# Ntn3 – Netrin-3, Mus musculus [Q9R1A3]

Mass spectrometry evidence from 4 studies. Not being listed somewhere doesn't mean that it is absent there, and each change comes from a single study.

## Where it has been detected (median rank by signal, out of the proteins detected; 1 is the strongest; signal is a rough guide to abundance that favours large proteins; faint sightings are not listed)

• spinal cord stem cell cultures  rank 4600 of 7700 (1 study)

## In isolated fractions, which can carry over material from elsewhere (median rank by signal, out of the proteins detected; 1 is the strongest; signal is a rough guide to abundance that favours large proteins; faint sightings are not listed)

• dermal fibroblasts, extracellular matrix  rank 53 of 250 (1 study)

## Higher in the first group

• mouse embryonic fibroblasts and early iPSC colonies during reprogramming with Yamanaka factors; CYLD-deficient vs wild-type, day 4 of reprogramming: 1.9× (n=3)
• mouse embryonic fibroblasts and early iPSC colonies during reprogramming with Yamanaka factors; day 3 vs day 0 of reprogramming, CYLD-deficient: 1.9× (n=3)

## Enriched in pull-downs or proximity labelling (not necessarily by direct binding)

• TRAP eluates from hearts of RiboTag mice; HA ribosome pull-down vs control without HA, after transverse aortic constriction: 3.9× (n=4)